Effect of PERK inhibition on thapsigargin-induced phosphosites in human U2OS osteosarcoma cells

U2OS osteosarcoma cells were treated with thapsigargin either alone or together with a small-molecule inhibitor of PERK. Phosphopeptides from whole-cell lysates were then compared by label-free mass spectrometry after TiO2 enrichment. PERK is an ER-resident kinase that senses unfolded protein stress, for example the ER calcium depletion caused by thapsigargin, and phosphorylates eIF2-alpha to shut down translation. Blocking it tests which thapsigargin-induced phosphorylation events depend on this branch of the unfolded protein response.

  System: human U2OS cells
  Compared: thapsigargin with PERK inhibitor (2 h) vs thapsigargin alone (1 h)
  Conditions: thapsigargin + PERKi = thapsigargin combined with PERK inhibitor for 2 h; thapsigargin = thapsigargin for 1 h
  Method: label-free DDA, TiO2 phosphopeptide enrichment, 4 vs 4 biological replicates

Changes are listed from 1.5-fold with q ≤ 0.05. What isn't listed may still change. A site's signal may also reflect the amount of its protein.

Of 8095 phosphorylation sites compared, 8 were higher and 16 lower in “thapsigargin + PERKi” than in “thapsigargin”.

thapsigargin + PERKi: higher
  TRAF7 S88 – E3 ubiquitin-protein ligase TRAF7 [Q6Q0C0] [8.9-fold, 2/2 agree]
  CBX8 S311 – Chromobox protein homolog 8 [Q9HC52] [5.5-fold, 4/4 agree]
  RPS10 S146 – Small ribosomal subunit protein eS10 [P46783] [4.8-fold, 3/3 agree]
  SIPA1L1 S1508 – Signal-induced proliferation-associated 1-like protein 1 [O43166] [4.5-fold, 4/4 agree]
  RFX7 S1178 – DNA-binding protein RFX7 [Q2KHR2] [2.9-fold, 4/4 agree]
  CCND2 S271 – G1/S-specific cyclin-D2 [P30279] [2.8-fold, 4/4 agree]
  KNOP1 S387 – Lysine-rich nucleolar protein 1 [Q1ED39] [2.2-fold, 4/4 agree]
  TCOF1 S1350 – Treacle protein [Q13428] [2-fold, 4/4 agree]

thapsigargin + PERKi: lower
  SRRM2 S472 and/or S474 – Serine/arginine repetitive matrix protein 2 [Q9UQ35] [7.3-fold, 3/3 agree]
  PHF21A S455 – PHD finger protein 21A [Q96BD5] [7.1-fold, 4/4 agree]
  SPAG9 S258 [A0A087X2D8] [5.9-fold, 4/4 agree]
  JUN S63 – Transcription factor Jun [P05412] [5.4-fold, 3/3 agree]
  MAP1A S2235 – Microtubule-associated protein 1A [P78559] [3.9-fold, 4/4 agree]
  DYNC1LI1 T513 – Cytoplasmic dynein 1 light intermediate chain 1 [Q9Y6G9] [3.6-fold, 4/4 agree]
  NUP50 S221 – Nuclear pore complex protein Nup50 [Q9UKX7] [3.2-fold, 4/4 agree]
  JUND S100 – Transcription factor JunD [P17535] [3.2-fold, 4/4 agree]
  MAP1A S2182 – Microtubule-associated protein 1A [P78559] [3.2-fold, 4/4 agree]
  EIF2S2 S105 – Eukaryotic translation initiation factor 2 subunit 2 [P20042] [3.1-fold, 4/4 agree]
  SPAG9 T217 – C-Jun-amino-terminal kinase-interacting protein 4 [A0A087X2D8] [2.9-fold, 4/4 agree]
  TBC1D10B S707 – TBC1 domain family member 10B [Q4KMP7] [2.7-fold, 4/4 agree]
  METTL3 S50 – N6-adenosine-methyltransferase 70 kDa subunit [Q86U44] [2.6-fold, 4/4 agree]
  EIF2S2 T111 – Eukaryotic translation initiation factor 2 subunit 2 [P20042] [2.6-fold, 4/4 agree]
  AHNAK S4993 – Neuroblast differentiation-associated protein AHNAK [Q09666] [2.5-fold, 4/4 agree]
  TCF12 S79 – Transcription factor 12 [Q99081] [2.4-fold, 4/4 agree]

Sites that thapsigargin raises, such as JUN S63, EIF2S2 S105 and T111, and DYNC1LI1 T513, are lower when the PERK inhibitor is present. Conversely, sites such as CBX8 S311, RPS10 S146 and CCND2 S271 are higher, so the combination largely resembles untreated cells. By the study's description the combination lasted longer than the thapsigargin-only treatment, and kinase inhibitors can have off-target effects.